# Proteins in human endomyocardial biopsies with cardiac AL amyloidosis (1 to 447 of 4471)

Formalin-fixed, paraffin-embedded endomyocardial biopsies from patients with cardiac AL amyloidosis were digested whole and measured by label-free data-independent mass spectrometry. In AL amyloidosis, a clonal plasma-cell population secretes immunoglobulin light chains that misfold and deposit as amyloid fibrils in the heart wall, stiffening it. The whole biopsy was analysed, so the profile mixes myocardium, amyloid deposits, matrix and blood.

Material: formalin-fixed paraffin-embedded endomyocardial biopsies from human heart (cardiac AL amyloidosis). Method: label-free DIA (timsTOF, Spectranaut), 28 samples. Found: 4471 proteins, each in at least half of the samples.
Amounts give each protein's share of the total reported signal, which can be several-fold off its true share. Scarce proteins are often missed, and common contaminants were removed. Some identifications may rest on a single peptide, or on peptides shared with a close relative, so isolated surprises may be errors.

VTN (Vitronectin): 1.9%; IGKC (Immunoglobulin kappa constant): 1.8%; COL1A2 (Collagen alpha-2(I) chain): 1.7%; MYL3 (Myosin light chain 3): 1.5%; IGLC7 (Immunoglobulin lambda constant 7): 1.2%; COL1A1 (Collagen alpha-1(I) chain): 1.1%; DES (Desmin): 1.1%; ACTC1 (Actin, alpha cardiac muscle 1): 0.93%; ACTG2 (Actin, gamma-enteric smooth muscle): 0.89%; MYBPHL (Myosin-binding protein H-like): 0.79%, detected in 22 of 28; MYH7 (Myosin-7): 0.72%; H2AC4/H2AC25/H2AC6 (Histone H2A type 1-B/E): 0.69%; MYBPC3 (Myosin-binding protein C, cardiac-type): 0.65%; TPM3 (Tropomyosin alpha-3 chain): 0.63%; ACTN2 (Alpha-actinin-2): 0.62%; MYH7B (Myosin-7B): 0.59%, detected in 27 of 28; LDB3 (LIM domain-binding protein 3): 0.58%; ATP5F1B (ATP synthase F(1) complex subunit beta, mitochondrial): 0.57%; CKM (Creatine kinase M-type): 0.53%; MB (Myoglobin): 0.52%; ATP5F1A (ATP synthase F(1) complex subunit alpha, mitochondrial): 0.48%.
TNNC1 (Troponin C, slow skeletal and cardiac muscles): 0.47%; GAPDH (Glyceraldehyde-3-phosphate dehydrogenase): 0.46%; APOE (Apolipoprotein E): 0.42%; SLC25A3 (Solute carrier family 25 member 3): 0.42%; SLC25A5 (ADP/ATP translocase 2): 0.4%; HSPB1 (Heat shock protein beta-1): 0.4%; MT-CO2 (Cytochrome c oxidase subunit 2): 0.39%; MYL2 (Myosin regulatory light chain 2, ventricular/cardiac muscle isoform): 0.39%; TPM1 (Tropomyosin alpha-1 chain): 0.38%; ALB (Albumin): 0.37%; IGLC2 (Immunoglobulin lambda constant 2): 0.37%; FABP3 (Fatty acid-binding protein, heart): 0.37%; SLC25A4 (ADP/ATP translocase 1): 0.36%; COL6A3 (Collagen alpha-3(VI) chain): 0.35%; P0DOX8 (Immunoglobulin lambda-1 light chain): 0.35%; RPS27A (Ubiquitin-ribosomal protein eS31 fusion protein): 0.34%; APOA4 (Apolipoprotein A-IV): 0.33%; MDH1 (Malate dehydrogenase, cytoplasmic): 0.33%; TNNT2 (Troponin T, cardiac muscle): 0.33%; COL6A1 (Collagen alpha-1(VI) chain): 0.32%; CLU (Clusterin): 0.32%.
MDH2 (Malate dehydrogenase, mitochondrial): 0.31%; CRYAB (Alpha-crystallin B chain): 0.3%; MYL4 (Myosin light chain 4): 0.3%; ACTB (Actin, cytoplasmic 1): 0.3%; ACO2 (Aconitate hydratase, mitochondrial): 0.29%; PRDX3 (Thioredoxin-dependent peroxide reductase, mitochondrial): 0.28%; MYH3 (Myosin-3): 0.28%; CS (Citrate synthase, mitochondrial): 0.28%; SORBS2 (Sorbin and SH3 domain-containing protein 2): 0.28%; HBB (Hemoglobin subunit beta): 0.28%; P0DOX5 (Immunoglobulin gamma-1 heavy chain): 0.27%; iRT-Kit_WR_d: 0.27%, detected in 27 of 28; HBA1 (Hemoglobin subunit alpha): 0.26%; TUBA1B (Tubulin alpha-1B chain): 0.26%; COX6B1 (Cytochrome c oxidase subunit 6B1): 0.25%; PLN (Phospholamban): 0.25%, detected in 27 of 28; VIM (Vimentin): 0.25%; MYL5 (Myosin light chain 5): 0.25%, detected in 27 of 28; H2BC12/H2BC12L/H2BC5/… (Histone H2B type 1-K): 0.24%; COL3A1 (Collagen alpha-1(III) chain): 0.23%; TUBB4B (Tubulin beta-4B chain): 0.23%.
COX7A1 (Cytochrome c oxidase subunit 7A1, mitochondrial): 0.22%; ETFB (Electron transfer flavoprotein subunit beta): 0.22%; ATP5MF (ATP synthase F(0) complex subunit f, mitochondrial): 0.22%; COL4A3 (Collagen alpha-3(IV) chain): 0.21%; CKMT2 (Creatine kinase S-type, mitochondrial): 0.21%; CYCS (Cytochrome c): 0.21%; ACTBL2 (Beta-actin-like protein 2): 0.21%; ATP2A2 (Sarcoplasmic/endoplasmic reticulum calcium ATPase 2): 0.21%; GOT2 (Aspartate aminotransferase, mitochondrial): 0.21%; PKM (Pyruvate kinase PKM): 0.2%; MYOZ2 (Myozenin-2): 0.2%, detected in 27 of 28; ACADVL (Very long-chain specific acyl-CoA dehydrogenase, mitochondrial): 0.2%; H3C1 (Histone H3.1): 0.2%; MVB12B (Multivesicular body subunit 12B): 0.2%, detected in 23 of 28; EEF1A1 (Elongation factor 1-alpha 1): 0.2%; FBN1 (Fibrillin-1): 0.19%; COL6A2 (Collagen alpha-2(VI) chain): 0.18%; IDH2 (Isocitrate dehydrogenase [NADP], mitochondrial): 0.18%; APCS (Serum amyloid P-component): 0.18%; HSPA8 (Heat shock cognate 71 kDa protein): 0.18%; HADHA (Trifunctional enzyme subunit alpha, mitochondrial): 0.18%.
TNNI3 (Troponin I, cardiac muscle): 0.18%; ACTA1 (Actin, alpha skeletal muscle): 0.17%; HSPB6 (Heat shock protein beta-6): 0.17%; COX5B (Cytochrome c oxidase subunit 5B, mitochondrial): 0.17%; SLC25A11 (Mitochondrial 2-oxoglutarate/malate carrier protein): 0.17%; COL4A2 (Collagen alpha-2(IV) chain): 0.17%; LDHA (L-lactate dehydrogenase A chain): 0.16%; ACADM (Medium-chain specific acyl-CoA dehydrogenase, mitochondrial): 0.16%; MYH6 (Myosin-6): 0.16%; ENO2 (Gamma-enolase): 0.16%; LDHB (L-lactate dehydrogenase B chain): 0.16%; PRDX1 (Peroxiredoxin-1): 0.16%; NDUFA4 (Cytochrome c oxidase subunit NDUFA4): 0.16%; PDHA1 (Pyruvate dehydrogenase E1 component subunit alpha, somatic form, mitochondrial): 0.15%; CASQ2 (Calsequestrin-2): 0.15%; HSPA1A/HSPA1B (Heat shock 70 kDa protein 1A): 0.15%; NNT (NAD(P) transhydrogenase, mitochondrial): 0.15%; FHL2 (Four and a half LIM domains protein 2): 0.15%; UQCRC2 (Cytochrome b-c1 complex subunit 2, mitochondrial): 0.15%; RDX (Radixin): 0.14%; AK1 (Adenylate kinase isoenzyme 1): 0.14%.
NDUFS3 (NADH dehydrogenase [ubiquinone] iron-sulfur protein 3, mitochondrial): 0.14%; H4C1 (Histone H4): 0.14%; GOT1 (Aspartate aminotransferase, cytoplasmic): 0.14%; UQCRC1 (Cytochrome b-c1 complex subunit 1, mitochondrial): 0.14%; ETFA (Electron transfer flavoprotein subunit alpha, mitochondrial): 0.14%; ATP5MG (ATP synthase F(0) complex subunit g, mitochondrial): 0.14%; HSPG2 (Basement membrane-specific heparan sulfate proteoglycan core protein): 0.14%; ATP5PO (ATP synthase peripheral stalk subunit OSCP, mitochondrial): 0.14%; ACAT1 (Acetyl-CoA acetyltransferase, mitochondrial): 0.13%; HSPA9 (Stress-70 protein, mitochondrial): 0.13%; PRDX2 (Peroxiredoxin-2): 0.13%; H1-5 (Histone H1.5): 0.13%; ATP5ME (ATP synthase F(0) complex subunit e, mitochondrial): 0.13%; HADHB (Trifunctional enzyme subunit beta, mitochondrial): 0.13%; ALDOA (Fructose-bisphosphate aldolase A): 0.13%; FHL1 (Four and a half LIM domains protein 1): 0.12%; PEBP1 (Phosphatidylethanolamine-binding protein 1): 0.12%; COX4I1 (Cytochrome c oxidase subunit 4 isoform 1, mitochondrial): 0.12%; MT-ATP6 (ATP synthase F(0) complex subunit a): 0.12%; P0DOX7 (Immunoglobulin kappa light chain): 0.12%; ATP5F1C (ATP synthase F(1) complex subunit gamma, mitochondrial): 0.12%.
IDH3A (Isocitrate dehydrogenase [NAD] subunit alpha, mitochondrial): 0.12%; HRC (Sarcoplasmic reticulum histidine-rich calcium-binding protein): 0.12%, detected in 27 of 28; HSPA2 (Heat shock-related 70 kDa protein 2): 0.12%; UQCRB (Cytochrome b-c1 complex subunit 7): 0.12%; PKP2 (Plakophilin-2): 0.12%; LMNA (Prelamin-A/C): 0.11%; NDUFA13 (NADH dehydrogenase [ubiquinone] 1 alpha subcomplex subunit 13): 0.11%; PFKM (ATP-dependent 6-phosphofructokinase, muscle type): 0.11%; NDUFB4 (NADH dehydrogenase [ubiquinone] 1 beta subcomplex subunit 4): 0.11%; COX7A2 (Cytochrome c oxidase subunit 7A2, mitochondrial): 0.11%; FLNC (Filamin-C): 0.11%; SMC4 (Structural maintenance of chromosomes protein 4): 0.11%, detected in 25 of 28; PYGB (Glycogen phosphorylase, brain form): 0.11%; SDHB (Succinate dehydrogenase [ubiquinone] iron-sulfur subunit, mitochondrial): 0.11%; ATP5PB (ATP synthase peripheral stalk subunit b, mitochondrial): 0.11%; NDUFS1 (NADH-ubiquinone oxidoreductase 75 kDa subunit, mitochondrial): 0.11%; DLST (Dihydrolipoyllysine-residue succinyltransferase component of 2-oxoglutarate dehydrogenase complex, mitochondrial): 0.1%; EEF1A2 (Elongation factor 1-alpha 2): 0.1%; SRL (Sarcalumenin): 0.1%; UQCRFS1 (Cytochrome b-c1 complex subunit Rieske, mitochondrial): 0.1%; SOD2 (Superoxide dismutase [Mn], mitochondrial): 0.1%.
TTN (Titin): 0.1%; CKB (Creatine kinase B-type): 0.099%; ATP5PD (ATP synthase peripheral stalk subunit d, mitochondrial): 0.098%; CHD8 (Chromodomain-helicase-DNA-binding protein 8): 0.098%, detected in 27 of 28; USP9Y (Ubiquitin carboxyl-terminal hydrolase 9Y): 0.097%, detected in 19 of 28; VDAC2 (Non-selective voltage-gated ion channel VDAC2): 0.097%; ATP5F1E/ATP5F1EP2 (ATP synthase F(1) complex subunit epsilon, mitochondrial): 0.096%; APOA1 (Apolipoprotein A-I): 0.095%; TUBA4A (Tubulin alpha-4A chain): 0.093%; PGK1 (Phosphoglycerate kinase 1): 0.091%; ACTN4 (Alpha-actinin-4): 0.09%; MAOB (Amine oxidase [flavin-containing] B): 0.089%; NDUFS8 (NADH dehydrogenase [ubiquinone] iron-sulfur protein 8, mitochondrial): 0.089%; PDLIM5 (PDZ and LIM domain protein 5): 0.089%; COX6C (Cytochrome c oxidase subunit 6C): 0.089%; PHPT1 (14 kDa phosphohistidine phosphatase): 0.089%; DEFA1/DEFA3 (Neutrophil defensin 1): 0.088%; CYB5R3 (NADH-cytochrome b5 reductase 3): 0.088%; PRELP (Prolargin): 0.088%; YWHAB (14-3-3 protein beta/alpha): 0.087%; TUFM (Elongation factor Tu, mitochondrial): 0.087%.
TGFBI (Transforming growth factor-beta-induced protein ig-h3): 0.087%; TCAP (Telethonin): 0.086%, detected in 27 of 28; ANXA2 (Annexin A2): 0.086%; PDHB (Pyruvate dehydrogenase E1 component subunit beta, mitochondrial): 0.086%; ACAA2 (3-ketoacyl-CoA thiolase, mitochondrial): 0.086%; VCL (Vinculin): 0.086%; HSP90AB1 (Heat shock protein HSP 90-beta): 0.085%; VDAC1 (Non-selective voltage-gated ion channel VDAC1): 0.085%; HNRNPA2B1 (Heterogeneous nuclear ribonucleoproteins A2/B1): 0.085%; SDHA (Succinate dehydrogenase [ubiquinone] flavoprotein subunit, mitochondrial): 0.085%; ECH1 (Delta(3,5)-Delta(2,4)-dienoyl-CoA isomerase, mitochondrial): 0.085%; ENO1 (Alpha-enolase): 0.083%; NDUFS2 (NADH dehydrogenase [ubiquinone] iron-sulfur protein 2, mitochondrial): 0.082%; MYOM3 (Myomesin-3): 0.082%, detected in 27 of 28; DLD (Dihydrolipoyl dehydrogenase, mitochondrial): 0.082%; ATP5F1D (ATP synthase F(1) complex subunit delta, mitochondrial): 0.081%; DECR1 (2,4-dienoyl-CoA reductase [(3E)-enoyl-CoA-producing], mitochondrial): 0.081%; PHB1 (Prohibitin 1): 0.081%; PDLIM1 (PDZ and LIM domain protein 1): 0.08%; TGM2 (Protein-glutamine gamma-glutamyltransferase 2): 0.08%; CAVIN1 (Caveolae-associated protein 1): 0.079%.
CDH2 (Cadherin-2): 0.078%, detected in 27 of 28; HPSE2 (Inactive heparanase-2): 0.078%, detected in 17 of 28; MYH16 (Putative uncharacterized protein MYH16): 0.078%, detected in 26 of 28; FLNB (Filamin-B): 0.077%; FGB (Fibrinogen beta chain): 0.077%; H3-7 (Histone H3-7): 0.077%; OGDH (2-oxoglutarate dehydrogenase complex component E1): 0.077%; MYOM2 (Myomesin-2): 0.077%; COL4A1 (Collagen alpha-1(IV) chain): 0.076%; SLC25A12 (Electrogenic aspartate/glutamate antiporter SLC25A12, mitochondrial): 0.076%; PHB2 (Prohibitin-2): 0.075%; TPI1 (Triosephosphate isomerase): 0.074%; FXYD1 (Phospholemman): 0.073%, detected in 26 of 28; MGST2 (Microsomal glutathione S-transferase 2): 0.072%, detected in 24 of 28; LUM (Lumican): 0.072%; FGA (Fibrinogen alpha chain): 0.072%; FGG (Fibrinogen gamma chain): 0.071%; GYG1 (Glycogenin-1): 0.071%; SYNM (Synemin): 0.071%; GSTO1 (Glutathione S-transferase omega-1): 0.07%; GSN (Gelsolin): 0.07%.
CILP (Cartilage intermediate layer protein 1): 0.07%; PGM5 (Phosphoglucomutase-like protein 5): 0.069%; ARL6IP5 (PRA1 family protein 3): 0.069%; TTR (Transthyretin): 0.069%; MIF (Macrophage migration inhibitory factor): 0.069%, detected in 27 of 28; NEBL (Nebulette): 0.069%, detected in 27 of 28; ANXA5 (Annexin A5): 0.069%; FH (Fumarate hydratase, mitochondrial): 0.069%; HK1 (Hexokinase-1): 0.068%; RFX5 (DNA-binding protein RFX5): 0.067%, detected in 25 of 28; NDUFV1 (NADH dehydrogenase [ubiquinone] flavoprotein 1, mitochondrial): 0.067%; LAMC1 (Laminin subunit gamma-1): 0.066%; HADH (Hydroxyacyl-coenzyme A dehydrogenase, mitochondrial): 0.066%; DCN (Decorin): 0.066%; AK3 (GTP:AMP phosphotransferase AK3, mitochondrial): 0.066%; MGST3 (Glutathione S-transferase 3, mitochondrial): 0.066%; NDUFB10 (NADH dehydrogenase [ubiquinone] 1 beta subcomplex subunit 10): 0.065%; LAMB2 (Laminin subunit beta-2): 0.065%; MYOM1 (Myomesin-1): 0.065%; NDUFA9 (NADH dehydrogenase [ubiquinone] 1 alpha subcomplex subunit 9, mitochondrial): 0.064%; PRDX6 (Peroxiredoxin-6): 0.064%.
ALDH2 (Aldehyde dehydrogenase, mitochondrial): 0.063%; SYNPO2L (Synaptopodin 2-like protein): 0.063%; CYC1 (Cytochrome c1, heme protein, mitochondrial): 0.063%; SRPX (Sushi repeat-containing protein SRPX): 0.062%; CTSD (Cathepsin D): 0.062%; ACOT1 (Acyl-coenzyme A thioesterase 1): 0.061%; COX5A (Cytochrome c oxidase subunit 5A, mitochondrial): 0.061%; F9 (Coagulation factor IX): 0.06%; AIFM1 (Apoptosis-inducing factor 1, mitochondrial): 0.06%; MYL1 (Myosin light chain 1/3, skeletal muscle isoform): 0.059%, detected in 25 of 28; PPIA (Peptidyl-prolyl cis-trans isomerase A): 0.059%; GPI (Glucose-6-phosphate isomerase): 0.059%; NDUFV2 (NADH dehydrogenase [ubiquinone] flavoprotein 2, mitochondrial): 0.059%; NDUFS5 (NADH dehydrogenase [ubiquinone] iron-sulfur protein 5): 0.058%; TMEM109 (Voltage-gated monoatomic cation channel TMEM109): 0.058%; LMNB1 (Lamin-B1): 0.058%; DSP (Desmoplakin): 0.058%; ANXA6 (Annexin A6): 0.058%; MT-CYB (Cytochrome b): 0.058%; MYH13 (Myosin-13): 0.058%, detected in 27 of 28; MT-ND4 (NADH-ubiquinone oxidoreductase chain 4): 0.058%.
NDUFA2 (NADH dehydrogenase [ubiquinone] 1 alpha subcomplex subunit 2): 0.058%, detected in 27 of 28; PFN1 (Profilin-1): 0.057%; IMMT (MICOS complex subunit MIC60): 0.057%; HBD (Hemoglobin subunit delta): 0.057%; DMD (Dystrophin): 0.057%; ATP1A3 (Sodium/potassium-transporting ATPase subunit alpha-3): 0.056%; PLEC (Plectin): 0.055%; SYNPO (Synaptopodin): 0.054%; NDUFA10 (NADH dehydrogenase [ubiquinone] 1 alpha subcomplex subunit 10, mitochondrial): 0.054%; MFGE8 (Lactadherin): 0.054%; H1-4 (Histone H1.4): 0.053%; S100A6 (Protein S100-A6): 0.053%; LAMA5 (Laminin subunit alpha-5): 0.053%; FN1 (Fibronectin): 0.053%; NDUFA12 (NADH dehydrogenase [ubiquinone] 1 alpha subcomplex subunit 12): 0.053%; CHCHD3 (MICOS complex subunit MIC19): 0.053%; TUBB (Tubulin beta chain): 0.053%; PPIF (Peptidyl-prolyl cis-trans isomerase F, mitochondrial): 0.052%, detected in 27 of 28; NDUFB8 (NADH dehydrogenase [ubiquinone] 1 beta subcomplex subunit 8, mitochondrial): 0.052%; S100A1 (Protein S100-A1): 0.052%; GYS1 (Glycogen [starch] synthase, muscle): 0.051%.
COL15A1 (Collagen alpha-1(XV) chain): 0.051%; ACSL1 (Long-chain-fatty-acid--CoA ligase 1): 0.051%; CPT1B (Carnitine O-palmitoyltransferase 1, muscle isoform): 0.051%; SORBS1 (Sorbin and SH3 domain-containing protein 1): 0.051%; ATP2A1 (Sarcoplasmic/endoplasmic reticulum calcium ATPase 1): 0.051%; SLMAP (Sarcolemmal membrane-associated protein): 0.05%; TUBB4A (Tubulin beta-4A chain): 0.05%; C9 (Complement component C9): 0.05%; BGN (Biglycan): 0.05%; ECHS1 (Enoyl-CoA hydratase, mitochondrial): 0.05%; FBLN1 (Fibulin-1): 0.05%; PYGL (Glycogen phosphorylase, liver form): 0.049%; KIF20B (Kinesin-like protein KIF20B): 0.049%, detected in 27 of 28; SPTBN1 (Spectrin beta chain, non-erythrocytic 1): 0.049%; SUCLG2 (Succinate--CoA ligase [GDP-forming] subunit beta, mitochondrial): 0.048%; HNRNPK (Heterogeneous nuclear ribonucleoprotein K): 0.048%; ETFDH (Electron transfer flavoprotein-ubiquinone oxidoreductase, mitochondrial): 0.048%; UQCR10 (Cytochrome b-c1 complex subunit 9): 0.048%; FER1L6-AS2 (Putative uncharacterized protein encoded by FER1L6-AS2): 0.047%, detected in 20 of 28; PFKP (ATP-dependent 6-phosphofructokinase, platelet type): 0.047%; TF (Serotransferrin): 0.047%.
YWHAZ (14-3-3 protein zeta/delta): 0.047%; RPS9 (Small ribosomal subunit protein uS4): 0.047%; SPTAN1 (Spectrin alpha chain, non-erythrocytic 1): 0.047%; FAU (Ubiquitin-like FUBI-ribosomal protein eS30 fusion protein): 0.046%, detected in 27 of 28; DLAT (Dihydrolipoyllysine-residue acetyltransferase component of pyruvate dehydrogenase complex, mitochondrial): 0.046%; NDUFA11 (NADH dehydrogenase [ubiquinone] 1 alpha subcomplex subunit 11): 0.046%; ADPRHL1 (Inactive ADP-ribosyltransferase ARH2): 0.046%, detected in 27 of 28; AHNAK (Neuroblast differentiation-associated protein AHNAK): 0.045%; EIF4A2 (Eukaryotic initiation factor 4A-II): 0.045%; AKR1B1 (Aldo-keto reductase family 1 member B1): 0.045%; APOH (Beta-2-glycoprotein 1): 0.045%; NID1 (Nidogen-1): 0.045%; POTEI (POTE ankyrin domain family member I): 0.045%; NID2 (Nidogen-2): 0.044%; CDH13 (Cadherin-13): 0.044%; YWHAE (14-3-3 protein epsilon): 0.044%; APOO (MICOS complex subunit MIC26): 0.044%; MAOA (Amine oxidase [flavin-containing] A): 0.043%; HSPB8 (Heat shock protein beta-8): 0.043%, detected in 27 of 28; CYB5R1 (NADH-cytochrome b5 reductase 1): 0.043%; ECI1 (Enoyl-CoA delta isomerase 1, mitochondrial): 0.043%.
SAMM50 (Sorting and assembly machinery component 50 homolog): 0.043%; IGHG2 (Immunoglobulin heavy constant gamma 2): 0.043%, detected in 27 of 28; UQCRH (Cytochrome b-c1 complex subunit 6, mitochondrial): 0.043%; NDUFA8 (NADH dehydrogenase [ubiquinone] 1 alpha subcomplex subunit 8): 0.042%; MEIOC (Meiosis-specific coiled-coil domain-containing protein MEIOC): 0.042%, detected in 21 of 28; NDUFB3 (NADH dehydrogenase [ubiquinone] 1 beta subcomplex subunit 3): 0.042%; HSPB7 (Heat shock protein beta-7): 0.042%; PRDX5 (Peroxiredoxin-5, mitochondrial): 0.042%; SERPINA3 (Alpha-1-antichymotrypsin): 0.042%; ACTN3 (Alpha-actinin-3): 0.042%; SMYD1 (Histone-lysine N-methyltransferase SMYD1): 0.041%, detected in 27 of 28; APOBEC2 (C->U-editing enzyme APOBEC-2): 0.041%, detected in 26 of 28; LBP (Lipopolysaccharide-binding protein): 0.041%; HSP90AA1 (Heat shock protein HSP 90-alpha): 0.041%; ANXA11 (Annexin A11): 0.041%; ALDOC (Fructose-bisphosphate aldolase C): 0.041%; POSTN (Periostin): 0.041%; COL5A1 (Collagen alpha-1(V) chain): 0.04%; WDR1 (WD repeat-containing protein 1): 0.04%; IGHA1 (Immunoglobulin heavy constant alpha 1): 0.04%, detected in 27 of 28; PFKL (ATP-dependent 6-phosphofructokinase, liver type): 0.04%.
ATP5PF (ATP synthase peripheral stalk subunit F6, mitochondrial): 0.04%; XIRP1 (Xin actin-binding repeat-containing protein 1): 0.039%; SGCA (Alpha-sarcoglycan): 0.039%, detected in 27 of 28; CTNNB1 (Catenin beta-1): 0.039%; S100A11 (Protein S100-A11): 0.039%, detected in 27 of 28; P0DOX2 (Immunoglobulin alpha-2 heavy chain): 0.039%, detected in 27 of 28; CAV1 (Caveolin-1): 0.039%; CRIP2 (Cysteine-rich protein 2): 0.038%; PDLIM3 (PDZ and LIM domain protein 3): 0.038%; CFL1 (Cofilin-1): 0.038%; COL18A1 (Collagen alpha-1(XVIII) chain): 0.038%; COQ8A (Atypical kinase COQ8A, mitochondrial): 0.038%; EHD2 (EH domain-containing protein 2): 0.038%; DCXR (L-xylulose reductase): 0.038%; PGAM1 (Phosphoglycerate mutase 1): 0.038%; TSPO (Translocator protein): 0.038%, detected in 27 of 28; UQCRQ (Cytochrome b-c1 complex subunit 8): 0.037%; RAP1B (Ras-related protein Rap-1b): 0.037%; ATP5MK (ATP synthase F(0) complex subunit k, mitochondrial): 0.037%, detected in 27 of 28; H2BC20P/H2BC19P (Putative histone H2B type 2-C): 0.037%; HPX (Hemopexin): 0.037%.
ABLIM1 (Actin-binding LIM protein 1): 0.037%; TIMP3 (Metalloproteinase inhibitor 3): 0.037%; EEF1G (Elongation factor 1-gamma): 0.037%; RSU1 (Ras suppressor protein 1): 0.036%; MKLN1 (Muskelin): 0.036%, detected in 26 of 28; RPS28 (Small ribosomal subunit protein eS28): 0.036%; LTBP2 (Latent-transforming growth factor beta-binding protein 2): 0.036%, detected in 27 of 28; PSMD4 (26S proteasome non-ATPase regulatory subunit 4): 0.035%, detected in 27 of 28; NDUFB9 (NADH dehydrogenase [ubiquinone] 1 beta subcomplex subunit 9): 0.035%; MYL12B (Myosin regulatory light chain 12B): 0.035%; CALM1/CALM2/CALM3 (Calmodulin-1): 0.035%; C3 (Complement C3): 0.035%; NDUFB7 (NADH dehydrogenase [ubiquinone] 1 beta subcomplex subunit 7): 0.035%; EHD4 (EH domain-containing protein 4): 0.035%; UGP2 (UTP--glucose-1-phosphate uridylyltransferase): 0.035%; H3-3A (Histone H3.3): 0.035%, detected in 26 of 28; ARPC4 (Actin-related protein 2/3 complex subunit 4): 0.034%; JUP (Junction plakoglobin): 0.034%; HSPA5 (Endoplasmic reticulum chaperone BiP): 0.034%; SERPINB6 (Serpin B6): 0.034%; VCAN (Versican core protein): 0.034%.
ACTN1 (Alpha-actinin-1): 0.034%; MSN (Moesin): 0.034%; PCOLCE2 (Procollagen C-endopeptidase enhancer 2): 0.034%, detected in 27 of 28; ELN (Elastin): 0.034%; LAMA2 (Laminin subunit alpha-2): 0.034%; ACOT9 (Acyl-coenzyme A thioesterase 9, mitochondrial): 0.033%; GPD1L (Glycerol-3-phosphate dehydrogenase 1-like protein): 0.033%; TNC (Tenascin): 0.033%, detected in 27 of 28; CRYZ (Quinone oxidoreductase): 0.033%; ENO3 (Beta-enolase): 0.033%, detected in 27 of 28; SGCG (Gamma-sarcoglycan): 0.033%, detected in 27 of 28; LONP1 (Lon protease homolog, mitochondrial): 0.033%; AFG3L2 (Mitochondrial inner membrane m-AAA protease component AFG3L2): 0.033%; NIPSNAP2 (Protein NipSnap homolog 2): 0.033%; IGKV3-15 (Immunoglobulin kappa variable 3-15): 0.033%, detected in 24 of 28; LGALS1 (Galectin-1): 0.033%; NF1 (Neurofibromin): 0.033%, detected in 24 of 28; HSP90AA4P (Putative heat shock protein HSP 90-alpha A4): 0.032%, detected in 20 of 28; SUCLA2 (Succinate--CoA ligase [ADP-forming] subunit beta, mitochondrial): 0.032%; SIK2 (Serine/threonine-protein kinase SIK2): 0.032%, detected in 22 of 28; LYZ (Lysozyme C): 0.032%, detected in 27 of 28.
GPX3 (Glutathione peroxidase 3): 0.032%; NDUFS7 (NADH dehydrogenase [ubiquinone] iron-sulfur protein 7, mitochondrial): 0.032%; VDAC3 (Non-selective voltage-gated ion channel VDAC3): 0.032%; ALDH6A1 (Methylmalonate-semialdehyde/malonate-semialdehyde dehydrogenase [acylating], mitochondrial): 0.032%; POTEKP (Putative beta-actin-like protein 3): 0.032%; MYH8 (Myosin-8): 0.032%, detected in 27 of 28; NDUFB6 (NADH dehydrogenase [ubiquinone] 1 beta subcomplex subunit 6): 0.032%; CFL2 (Cofilin-2): 0.031%; BDH1 (D-beta-hydroxybutyrate dehydrogenase, mitochondrial): 0.031%; RPS14 (Small ribosomal subunit protein uS11): 0.031%; NDUFA5 (NADH dehydrogenase [ubiquinone] 1 alpha subcomplex subunit 5): 0.031%; HSPB2 (Heat shock protein beta-2): 0.031%, detected in 27 of 28; RPL27A (Large ribosomal subunit protein uL15): 0.031%, detected in 26 of 28; CRYM (Ketimine reductase mu-crystallin): 0.031%; MT-ND2 (NADH-ubiquinone oxidoreductase chain 2): 0.031%; VCP (Transitional endoplasmic reticulum ATPase): 0.031%; GSTP1 (Glutathione S-transferase P): 0.031%; DPT (Dermatopontin): 0.031%; BSG (Basigin): 0.031%; TMEM65 (Transmembrane protein 65): 0.03%; HIBADH (3-hydroxyisobutyrate dehydrogenase, mitochondrial): 0.03%.
DKC1 (H/ACA ribonucleoprotein complex subunit DKC1): 0.03%, detected in 17 of 28; NES (Nestin): 0.03%; ANXA1 (Annexin A1): 0.03%; LGALS3BP (Galectin-3-binding protein): 0.03%; AEBP1 (Adipocyte enhancer-binding protein 1): 0.03%, detected in 25 of 28; PCBP1 (Poly(rC)-binding protein 1): 0.03%; MYL6B (Myosin light chain 6B): 0.03%; MT-CO1 (Cytochrome c oxidase subunit 1): 0.03%; CTNNA1 (Catenin alpha-1): 0.03%; RPS18 (Small ribosomal subunit protein uS13): 0.03%; RPS3 (Small ribosomal subunit protein uS3): 0.03%; EMILIN1 (EMILIN-1): 0.03%; GPC1 (Glypican-1): 0.03%; RPSA (Small ribosomal subunit protein uS2): 0.029%; AOC3 (Amine oxidase [copper-containing] 3): 0.029%; RACK1 (Small ribosomal subunit protein RACK1): 0.029%, detected in 27 of 28; TMOD1 (Tropomodulin-1): 0.029%; PRG4 (Proteoglycan 4): 0.029%, detected in 25 of 28; DDT (D-dopachrome decarboxylase): 0.029%; PYGM (Glycogen phosphorylase, muscle form): 0.029%; EEF2 (Elongation factor 2): 0.029%.
GLUD1 (Glutamate dehydrogenase 1, mitochondrial): 0.029%; CAPZA1 (F-actin-capping protein subunit alpha-1): 0.029%; FIS1 (Mitochondrial fission 1 protein): 0.029%; LAMB1 (Laminin subunit beta-1): 0.029%; ALDH9A1 (4-trimethylaminobutyraldehyde dehydrogenase): 0.028%; ALDH4A1 (Delta-1-pyrroline-5-carboxylate dehydrogenase, mitochondrial): 0.028%.

Sarcomeric and energy-metabolism proteins of heart muscle dominate, including ventricular myosin light chain 3, desmin, cardiac actin, myosin-7, cardiac myosin-binding protein C and creatine kinase M. Immunoglobulin kappa and lambda constant regions, vitronectin, apolipoprotein E and apolipoprotein A-IV also rank high; these are proteins commonly found in amyloid deposits. Albumin and antibodies also come partly from blood in the tissue.